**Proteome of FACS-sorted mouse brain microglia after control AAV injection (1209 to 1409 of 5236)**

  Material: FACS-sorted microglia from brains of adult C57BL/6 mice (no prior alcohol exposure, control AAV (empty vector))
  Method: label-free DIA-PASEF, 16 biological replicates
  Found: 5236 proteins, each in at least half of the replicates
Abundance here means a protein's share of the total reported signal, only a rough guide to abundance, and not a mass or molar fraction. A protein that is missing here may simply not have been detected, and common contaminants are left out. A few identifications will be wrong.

| rank | gene name | accession | name | abundance (%) |
| --- | --- | --- | --- | --- |
| 1209 | Ik | Q9Z1M8 | Protein Red | 0.014 |
| 1210 | Eif2s1 | Q6ZWX6 | Eukaryotic translation initiation factor 2 subunit 1 | 0.014 |
| 1211 | Fabp5 | Q05816 | Fatty acid-binding protein 5 | 0.014 |
| 1212 | Commd10 | Q8JZY2 | COMM domain-containing protein 10 | 0.014 |
| 1213 | Nop10 | Q9CQS2 | H/ACA ribonucleoprotein complex subunit 3 | 0.014 |
| 1214 | Fcgr3 | P08508 | Low affinity immunoglobulin gamma Fc region receptor III | 0.014 |
| 1215 | Arpp19 | P56212 | cAMP-regulated phosphoprotein 19 | 0.014 |
| 1216 | Psmd7 | P26516 | 26S proteasome non-ATPase regulatory subunit 7 | 0.014 |
| 1217 | Plxnb2 | B2RXS4 | Plexin-B2 | 0.014 |
| 1218 | Cops6 | O88545 | COP9 signalosome complex subunit 6 | 0.014 |
| 1219 | Polr2h | Q923G2 | DNA-directed RNA polymerases I, II, and III subunit RPABC3 | 0.014 |
| 1220 | Zeb2 | Q9R0G7 | Zinc finger E-box-binding homeobox 2 | 0.014 |
| 1221 | Wars1 | P32921 | Tryptophan--tRNA ligase, cytoplasmic | 0.014 |
| 1222 | Fkbp5 | Q64378 | Peptidyl-prolyl cis-trans isomerase FKBP5 | 0.014 |
| 1223 | Gpld1 | O70362 | Phosphatidylinositol-glycan-specific phospholipase D | 0.014 |
| 1224 | Txnl1 | Q8CDN6 | Thioredoxin-like protein 1 | 0.014 |
| 1225 | Nenf | Q9CQ45 | Neudesin | 0.014 |
| 1226 | Snrnp40 | Q6PE01 | U5 small nuclear ribonucleoprotein 40 kDa protein | 0.014 |
| 1227 | Znf638 | Q61464 | Zinc finger protein 638 | 0.014 |
| 1228 | Wbp11 | Q923D5 | WW domain-binding protein 11 | 0.014 |
| 1229 | Cbx5 | Q61686 | Chromobox protein homolog 5 | 0.014 |
| 1230 | Nedd8 | P29595 | Ubiquitin-like protein NEDD8 | 0.014 |
| 1231 | Necap2 | Q9D1J1 | Adaptin ear-binding coat-associated protein 2 | 0.014 |
| 1232 | Thop1 | Q8C1A5 | Thimet oligopeptidase | 0.014 |
| 1233 | Ube2m | P61082 | NEDD8-conjugating enzyme Ubc12 | 0.014 |
| 1234 | Usp7 | Q6A4J8 | Ubiquitin carboxyl-terminal hydrolase 7 | 0.014 |
| 1235 | Ddx21 | Q9JIK5 | Nucleolar RNA helicase 2 | 0.014 |
| 1236 | Ccdc47 | Q9D024 | PAT complex subunit CCDC47 | 0.014 |
| 1237 | Por | P37040 | NADPH--cytochrome P450 reductase | 0.014 |
| 1238 | Hdgfl2 | Q3UMU9 | Hepatoma-derived growth factor-related protein 2 | 0.014 |
| 1239 | Gar1 | Q9CY66 | H/ACA ribonucleoprotein complex subunit 1 | 0.014 |
| 1240 | Mocs3 | A2BDX3 | Adenylyltransferase and sulfurtransferase MOCS3 | 0.014 |
| 1241 | Cops2 | P61202 | COP9 signalosome complex subunit 2 | 0.014 |
| 1242 | Casp8 | O89110 | Caspase-8 | 0.014 |
| 1243 | Tst | P52196 | Thiosulfate sulfurtransferase | 0.014 |
| 1244 | Nudt3 | Q9JI46 | Diphosphoinositol polyphosphate phosphohydrolase 1 | 0.014 |
| 1245 | Plbd2 | Q3TCN2 | Putative phospholipase B-like 2 | 0.014 |
| 1246 | Top1 | Q04750 | DNA topoisomerase 1 | 0.014 |
| 1247 | Prkar2a | P12367 | cAMP-dependent protein kinase type II-alpha regulatory subunit | 0.014 |
| 1248 | Camk2a | P11798 | Calcium/calmodulin-dependent protein kinase type II subunit alpha | 0.014 |
| 1249 | Lipa | Q9Z0M5 | Lysosomal acid lipase/cholesteryl ester hydrolase | 0.014 |
| 1250 | Pald1 | P70261 | Paladin | 0.014 |
| 1251 | Gsdmd | Q9D8T2 | Gasdermin-D | 0.014 |
| 1252 | Was | P70315 | Actin nucleation-promoting factor WAS | 0.013 |
| 1253 | Pag1 | Q3U1F9 | Phosphoprotein associated with glycosphingolipid-enriched microdomains 1 | 0.013 |
| 1254 | Ppih | Q9D868 | Peptidyl-prolyl cis-trans isomerase H | 0.013 |
| 1255 | Sacm1l | Q9EP69 | Phosphatidylinositol-3-phosphatase SAC1 | 0.013 |
| 1256 | Auh | Q9JLZ3 | Methylglutaconyl-CoA hydratase, mitochondrial | 0.013 |
| 1257 | Rpl34 | Q9D1R9 | Large ribosomal subunit protein eL34 | 0.013 |
| 1258 | Npepps | Q11011 | Puromycin-sensitive aminopeptidase | 0.013 |
| 1259 | Lin52 | Q8CD94 | Protein lin-52 homolog | 0.013 |
| 1260 | Eif3i | Q9QZD9 | Eukaryotic translation initiation factor 3 subunit I | 0.013 |
| 1261 | Dcxr | Q91X52 | L-xylulose reductase | 0.013 |
| 1262 | Cmas | Q99KK2 | N-acylneuraminate cytidylyltransferase | 0.013 |
| 1263 | Plgrkt | Q9D3P8 | Plasminogen receptor (KT) | 0.013 |
| 1264 | Arrb2 | Q91YI4 | Beta-arrestin-2 | 0.013 |
| 1265 | Tcp1 | P11983 | T-complex protein 1 subunit alpha | 0.013 |
| 1266 | P4ha1 | Q60715 | Prolyl 4-hydroxylase subunit alpha-1 | 0.013 |
| 1267 | Celf1 | P28659 | CUGBP Elav-like family member 1 | 0.013 |
| 1268 | Pdcd5 | P56812 | Programmed cell death protein 5 | 0.013 |
| 1269 | Pfdn1 | Q9CWM4 | Prefoldin subunit 1 | 0.013 |
| 1270 | Cops3 | O88543 | COP9 signalosome complex subunit 3 | 0.013 |
| 1271 | Macf1 | Q9QXZ0 | Microtubule-actin cross-linking factor 1, isoforms 1/2/3/4 | 0.013 |
| 1272 | Npc1 | O35604 | NPC intracellular cholesterol transporter 1 | 0.013 |
| 1273 | Fcrl2 | Q9EQY5 | Fc receptor like 2 | 0.013 |
| 1274 | Rab32 | Q9CZE3 | Ras-related protein Rab-32 | 0.013 |
| 1275 | Slc25a12 | Q8BH59 | Electrogenic aspartate/glutamate antiporter SLC25A12, mitochondrial | 0.013 |
| 1276 | Tbcb | Q9D1E6 | Tubulin-folding cofactor B | 0.013 |
| 1277 | Gfap | P03995 | Glial fibrillary acidic protein | 0.013 |
| 1278 | Gnaq | P21279 | Guanine nucleotide-binding protein G(q) subunit alpha | 0.013 |
| 1279 | Ss18 | Q62280 | Protein SSXT | 0.013 |
| 1280 | Sh3bp1 | P55194 | SH3 domain-binding protein 1 | 0.013 |
| 1281 | Blmh | Q8R016 | Bleomycin hydrolase | 0.013 |
| 1282 | Prpf31 | Q8CCF0 | U4/U6 small nuclear ribonucleoprotein Prp31 | 0.013 |
| 1283 | Nfu1 | Q9QZ23 | NFU1 iron-sulfur cluster scaffold homolog, mitochondrial | 0.013 |
| 1284 | Igbp1 | Q61249 | Immunoglobulin-binding protein 1 | 0.013 |
| 1285 | Ncln | Q8VCM8 | BOS complex subunit NCLN | 0.013 |
| 1286 | Ash2l | Q91X20 | Set1/Ash2 histone methyltransferase complex subunit ASH2 | 0.013 |
| 1287 | Pcna | P17918 | Proliferating cell nuclear antigen | 0.013 |
| 1288 | Exosc8 | Q9D753 | Exosome complex component RRP43 | 0.013 |
| 1289 | Tomm70 | Q9CZW5 | Mitochondrial import receptor subunit TOM70 | 0.013 |
| 1290 | Ybx1 | P62960 | Y-box-binding protein 1 | 0.013 |
| 1291 | Rbm3 | O89086 | RNA-binding protein 3 | 0.013 |
| 1292 | Ube2k | P61087 | Ubiquitin-conjugating enzyme E2 K | 0.013 |
| 1293 | Papss1 | Q60967 | Bifunctional 3'-phosphoadenosine 5'-phosphosulfate synthase 1 | 0.013 |
| 1294 | Tsg101 | Q61187 | Tumor susceptibility gene 101 protein | 0.013 |
| 1295 | Pfdn6 | Q03958 | Prefoldin subunit 6 | 0.013 |
| 1296 | Csad | Q9DBE0 | Cysteine sulfinic acid decarboxylase | 0.013 |
| 1297 | Mfap1a/Mfap1b | C0HKD8 | Microfibrillar-associated protein 1A | 0.013 |
| 1298 | Golga2 | Q921M4 | Golgin subfamily A member 2 | 0.013 |
| 1299 | Rela | Q04207 | Transcription factor p65 | 0.013 |
| 1300 | Galk2 | Q68FH4 | N-acetylgalactosamine kinase | 0.013 |
| 1301 | Bcas2 | Q9D287 | Pre-mRNA-splicing factor SPF27 | 0.013 |
| 1302 | Cox6b1 | P56391 | Cytochrome c oxidase subunit 6B1 | 0.013 |
| 1303 | Tbl1xr1 | Q8BHJ5 | F-box-like/WD repeat-containing protein TBL1XR1 | 0.013 |
| 1304 | Dffa | O54786 | DNA fragmentation factor subunit alpha | 0.013 |
| 1305 | Csnk2a1 | Q60737 | Casein kinase II subunit alpha | 0.013 |
| 1306 | Wdr82 | Q8BFQ4 | WD repeat-containing protein 82 | 0.013 |
| 1307 | Tsnax | Q9QZE7 | Translin-associated protein X | 0.013 |
| 1308 | Ncf4 | P97369 | Neutrophil cytosol factor 4 | 0.013 |
| 1309 | Glb1 | P23780 | Beta-galactosidase | 0.013 |
| 1310 | Nampt | Q99KQ4 | Nicotinamide phosphoribosyltransferase | 0.013 |
| 1311 | Napg | Q9CWZ7 | Gamma-soluble NSF attachment protein | 0.013 |
| 1312 | Eif4e | P63073 | Eukaryotic translation initiation factor 4E | 0.013 |
| 1313 | Pepd | Q11136 | Xaa-Pro dipeptidase | 0.013 |
| 1314 | Polr2c | P97760 | DNA-directed RNA polymerase II subunit RPB3 | 0.013 |
| 1315 | Ndufs7 | Q9DC70 | NADH dehydrogenase [ubiquinone] iron-sulfur protein 7, mitochondrial | 0.013 |
| 1316 | Ptpn11 | P35235 | Tyrosine-protein phosphatase non-receptor type 11 | 0.013 |
| 1317 | Hsd17b12 | O70503 | Very-long-chain 3-oxoacyl-CoA reductase | 0.013 |
| 1318 | Upf1 | Q9EPU0 | Regulator of nonsense transcripts 1 | 0.013 |
| 1319 | Pnkp | Q9JLV6 | Bifunctional polynucleotide phosphatase/kinase | 0.013 |
| 1320 | Ndufa12 | Q7TMF3 | NADH dehydrogenase [ubiquinone] 1 alpha subcomplex subunit 12 | 0.013 |
| 1321 | Dnase2 | P56542 | Deoxyribonuclease-2-alpha | 0.013 |
| 1322 | Nudt5 | Q9JKX6 | ADP-sugar pyrophosphatase | 0.013 |
| 1323 | Etv6 | P97360 | Transcription factor ETV6 | 0.013 |
| 1324 | Map2k1 | P31938 | Dual specificity mitogen-activated protein kinase kinase 1 | 0.013 |
| 1325 | Gpd2 | Q64521 | Glycerol-3-phosphate dehydrogenase, mitochondrial | 0.013 |
| 1326 | Rpl21 | O09167 | Large ribosomal subunit protein eL21 | 0.013 |
| 1327 | Arhgap1 | Q5FWK3 | Rho GTPase-activating protein 1 | 0.013 |
| 1328 | Lims1 | Q99JW4 | LIM and senescent cell antigen-like-containing domain protein 1 | 0.013 |
| 1329 | Nfyc | P70353 | Nuclear transcription factor Y subunit gamma | 0.013 |
| 1330 | Aars1 | Q8BGQ7 | Alanine--tRNA ligase, cytoplasmic | 0.013 |
| 1331 | Htra2 | Q9JIY5 | Serine protease HTRA2, mitochondrial | 0.013 |
| 1332 | Bcl7b | Q921K9 | B-cell CLL/lymphoma 7 protein family member B | 0.013 |
| 1333 | Shmt2 | Q9CZN7 | Serine hydroxymethyltransferase, mitochondrial | 0.013 |
| 1334 | Pafah1b1 | P63005 | Platelet-activating factor acetylhydrolase IB subunit beta | 0.013 |
| 1335 | Tfam | P40630 | Transcription factor A, mitochondrial | 0.013 |
| 1336 | Vps25 | Q9CQ80 | Vacuolar protein-sorting-associated protein 25 | 0.013 |
| 1337 | Ndrg2 | Q9QYG0 | Protein NDRG2 | 0.013 |
| 1338 | Dusp3 | Q9D7X3 | Dual specificity protein phosphatase 3 | 0.012 |
| 1339 | Ndufa6 | Q9CQZ5 | NADH dehydrogenase [ubiquinone] 1 alpha subcomplex subunit 6 | 0.012 |
| 1340 | Dhrs7 | Q9CXR1 | Dehydrogenase/reductase SDR family member 7 | 0.012 |
| 1341 | Eif5 | P59325 | Eukaryotic translation initiation factor 5 | 0.012 |
| 1342 | Slc25a11 | Q9CR62 | Mitochondrial 2-oxoglutarate/malate carrier protein | 0.012 |
| 1343 | Itgb1 | P09055 | Integrin beta-1 | 0.012 |
| 1344 | Rab4b | Q91ZR1 | Ras-related protein Rab-4B | 0.012 |
| 1345 | Dpp3 | Q99KK7 | Dipeptidyl peptidase 3 | 0.012 |
| 1346 | Hsbp1 | Q9CQZ1 | Heat shock factor-binding protein 1 | 0.012 |
| 1347 | Psmd6 | Q99JI4 | 26S proteasome non-ATPase regulatory subunit 6 | 0.012 |
| 1348 | Coro7 | Q9D2V7 | Coronin-7 | 0.012 |
| 1349 | Cd180 | Q62192 | CD180 antigen | 0.012 |
| 1350 | Lactb | Q9EP89 | Serine beta-lactamase-like protein LACTB, mitochondrial | 0.012 |
| 1351 | Cd81 | P35762 | CD81 antigen | 0.012 |
| 1352 | Sbds | P70122 | Ribosome maturation protein SBDS | 0.012 |
| 1353 | Pdcd6 | P12815 | Programmed cell death protein 6 | 0.012 |
| 1354 | Tbxas1 | P36423 | Thromboxane-A synthase | 0.012 |
| 1355 | Trap1 | Q9CQN1 | Heat shock protein 75 kDa, mitochondrial | 0.012 |
| 1356 | Acbd3 | Q8BMP6 | Golgi resident protein GCP60 | 0.012 |
| 1357 | Ufm1 | P61961 | Ubiquitin-fold modifier 1 | 0.012 |
| 1358 | Snrnp27 | Q8K194 | U4/U6.U5 small nuclear ribonucleoprotein 27 kDa protein | 0.012 |
| 1359 | Smarca5 | Q91ZW3 | SWI/SNF-related matrix-associated actin-dependent regulator of chromatin subfamily A member 5 | 0.012 |
| 1360 | Rpl5 | P47962 | Large ribosomal subunit protein uL18 | 0.012 |
| 1361 | Scaf8 | Q6DID3 | SR-related and CTD-associated factor 8 | 0.012 |
| 1362 | Pdk1 | Q8BFP9 | [Pyruvate dehydrogenase (acetyl-transferring)] kinase isozyme 1, mitochondrial | 0.012 |
| 1363 | Mdp1 | Q9D967 | Magnesium-dependent phosphatase 1 | 0.012 |
| 1364 | Abca9 | Q8K449 | ATP-binding cassette sub-family A member 9 | 0.012 |
| 1365 | Zranb2 | Q9R020 | Zinc finger Ran-binding domain-containing protein 2 | 0.012 |
| 1366 | Ccdc9 | Q8VC31 | Coiled-coil domain-containing protein 9 | 0.012 |
| 1367 | Lpxn | Q99N69 | Leupaxin | 0.012 |
| 1368 | Exosc6 | Q8BTW3 | Exosome complex component MTR3 | 0.012 |
| 1369 | Coro1c | Q9WUM4 | Coronin-1C | 0.012 |
| 1370 | Skic8 | Q9ERF3 | Superkiller complex protein 8 | 0.012 |
| 1371 | Slc6a6 | O35316 | Sodium- and chloride-dependent taurine transporter | 0.012 |
| 1372 | Ccdc22 | Q9JIG7 | Coiled-coil domain-containing protein 22 | 0.012 |
| 1373 | Sgta | Q8BJU0 | Small glutamine-rich tetratricopeptide repeat-containing protein alpha | 0.012 |
| 1374 | Cd2ap | Q9JLQ0 | CD2-associated protein | 0.012 |
| 1375 | Rbm22 | Q8BHS3 | Pre-mRNA-splicing factor RBM22 | 0.012 |
| 1376 | Dsp | E9Q557 | Desmoplakin | 0.012 |
| 1377 | Pccb | Q99MN9 | Propionyl-CoA carboxylase beta chain, mitochondrial | 0.012 |
| 1378 | Irf2bpl | Q8K3X4 | Probable E3 ubiquitin-protein ligase IRF2BPL | 0.012 |
| 1379 | Cpne1 | Q8C166 | Copine-1 | 0.012 |
| 1380 | Vta1 | Q9CR26 | Vacuolar protein sorting-associated protein VTA1 homolog | 0.012 |
| 1381 | Ppie | Q9QZH3 | Peptidyl-prolyl cis-trans isomerase E | 0.012 |
| 1382 | Dok1 | P97465 | Docking protein 1 | 0.012 |
| 1383 | Cwc15 | Q9JHS9 | Spliceosome-associated protein CWC15 homolog | 0.012 |
| 1384 | Aldh7a1 | Q9DBF1 | Alpha-aminoadipic semialdehyde dehydrogenase | 0.012 |
| 1385 | Ctbp2 | P56546 | C-terminal-binding protein 2 | 0.012 |
| 1386 | Gpd1 | P13707 | Glycerol-3-phosphate dehydrogenase [NAD(+)], cytoplasmic | 0.012 |
| 1387 | Ubap2l | Q80X50 | Ubiquitin-associated protein 2-like | 0.012 |
| 1388 | Aup1 | P70295 | Lipid droplet-regulating VLDL assembly factor AUP1 | 0.012 |
| 1389 | Oxsr1 | Q6P9R2 | Serine/threonine-protein kinase OSR1 | 0.012 |
| 1390 | Cct7 | P80313 | T-complex protein 1 subunit eta | 0.012 |
| 1391 | Tpm4 | Q6IRU2 | Tropomyosin alpha-4 chain | 0.012 |
| 1392 | Ctsc | P97821 | Dipeptidyl peptidase 1 | 0.012 |
| 1393 | Ppil1 | Q9D0W5 | Peptidyl-prolyl cis-trans isomerase-like 1 | 0.012 |
| 1394 | Acss1 | Q99NB1 | Acetyl-coenzyme A synthetase 2-like, mitochondrial | 0.012 |
| 1395 | Psmd12 | Q9D8W5 | 26S proteasome non-ATPase regulatory subunit 12 | 0.012 |
| 1396 | Dnajc3 | Q91YW3 | DnaJ homolog subfamily C member 3 | 0.012 |
| 1397 | Pef1 | Q8BFY6 | Peflin | 0.012 |
| 1398 | Itga6 | Q61739 | Integrin alpha-6 | 0.012 |
| 1399 | Eny2 | Q9JIX0 | Transcription and mRNA export factor ENY2 | 0.012 |
| 1400 | Thoc7 | Q7TMY4 | THO complex subunit 7 homolog | 0.012 |
| 1401 | Aldh5a1 | Q8BWF0 | Succinate-semialdehyde dehydrogenase, mitochondrial | 0.012 |
| 1402 | Ncbp3 | Q8BZR9 | Nuclear cap-binding protein subunit 3 | 0.012 |
| 1403 | Apip | Q9WVQ5 | Methylthioribulose-1-phosphate dehydratase | 0.012 |
| 1404 | Pcyox1 | Q9CQF9 | Prenylcysteine oxidase 1 | 0.012 |
| 1405 | Strap | Q9Z1Z2 | Serine-threonine kinase receptor-associated protein | 0.012 |
| 1406 | Stt3a | P46978 | Dolichyl-diphosphooligosaccharide--protein glycosyltransferase subunit STT3A | 0.012 |
| 1407 | Polr2d | Q9D7M8 | DNA-directed RNA polymerase II subunit RPB4 | 0.012 |
| 1408 | Srp54 | P14576 | Signal recognition particle subunit SRP54 | 0.012 |
| 1409 | Blnk | Q9QUN3 | B-cell linker protein | 0.012 |